== CYP2D6 Cytochrome P450 2D6 in Homo sapiens ==

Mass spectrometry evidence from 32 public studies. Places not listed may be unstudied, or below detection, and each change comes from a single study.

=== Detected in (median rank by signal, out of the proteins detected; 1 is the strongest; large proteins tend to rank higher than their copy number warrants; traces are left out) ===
liver | #510 of 4600 (20 studies, middle half 380 to 650)
hepatocytes | #440 of 3400 (4 studies, 250 to 740)
primary hepatocytes | #590 of 4900 (3 studies, 500 to 1300)
liver spheroids | #420 of 1500 (1 study)
hepatocyte spheroids | #1100 of 3200 (1 study)
metastatic pancreatic ductal adenocarcinoma tumor | #2400 of 7000 (1 study)
bile duct | #2100 of 4600 (1 study)
colon organoids | #4500 of 7400 (1 study)
colorectal tumor | #5800 of 10000 (1 study)

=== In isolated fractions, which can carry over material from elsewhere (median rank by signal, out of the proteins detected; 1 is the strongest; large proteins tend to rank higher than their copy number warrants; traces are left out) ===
liver, microsomes | #120 of 3800 (1 study)
liver, low-speed pellet | #250 of 3600 (1 study)

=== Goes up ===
differentiated cells vs stem cells, in differentiated epithelial cells of human colon organoids grown in vitro vs stem cells of human colon organoids grown in vitro: 1.9x (n=3)
hepatocellular carcinoma vs intrahepatic cholangiocarcinoma on normal liver, in fresh-frozen tumour tissue from patients with liver or bile duct cancers: 9.2x (n=6)

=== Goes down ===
hepatocellular carcinoma tumor vs adjacent non-tumor tissue, in liver tissue from patients with hepatocellular carcinoma: 3.7x (n=124)
hepatocellular carcinoma tumor vs matched adjacent non-tumor tissue, in liver tissue of hepatocellular carcinoma patients: 5.1x (n=8)
lymphocyte-rich hepatocellular carcinoma vs adjacent normal tissue, in formalin-fixed paraffin-embedded liver tissue from patients with hepatocellular carcinoma: 2.2x (n=13)

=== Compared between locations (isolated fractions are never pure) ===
density fraction 4 (endo-lysosomal-enriched EVs) vs fraction 1 (plasma membrane-enriched EVs), in extracellular vesicles isolated by density gradient from postmortem brain tissue of individuals with Alzheimer's disease: 2.2x lower (n=8)
density fraction 7 (mitochondria-enriched EVs) vs fraction 4 (endo-lysosomal-enriched EVs), in extracellular vesicles isolated by density gradient from postmortem brain tissue of individuals with Alzheimer's disease: 2.1x lower (n=8)
density fraction 8 vs fraction 1, in extracellular vesicles isolated by density gradient from postmortem brain tissue of individuals with Alzheimer's disease: 4.4x lower (n=5)